Title: Vitis vinifera VIT_02s0087g00400 (Pectin acetylesterase)

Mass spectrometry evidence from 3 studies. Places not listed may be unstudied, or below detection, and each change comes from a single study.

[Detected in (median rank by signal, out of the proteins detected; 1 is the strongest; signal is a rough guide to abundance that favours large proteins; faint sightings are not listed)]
leaf petiole	#51 of 3900 (1 study)
leaf petiole (Vitis vinifera with Grapevine red blotch virus)	#54 of 4000 (1 study)
berry skin (Vitis vinifera with Vitis berlandieri with Vitis riparia)	#110 of 1000 (1 study)
berry skin (Vitis vinifera with Vitis labrusca)	#130 of 820 (1 study)
berry skin	#180 of 1000 (1 study)
young leaf (Vitis vinifera with Grapevine red blotch virus)	#840 of 2400 (1 study)
leaf	#1000 of 2300 (1 study)
young leaf	#1100 of 2400 (1 study)
leaf (Vitis vinifera with Grapevine red blotch virus)	#1500 of 2400 (1 study)

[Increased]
berry mesocarp of Niagara Rosada grapevine | veraison vs pre-veraison | 6.5x (n=3)
berry mesocarp of Niagara Rosada grapevine | post-veraison vs pre-veraison | 4.9x (n=3)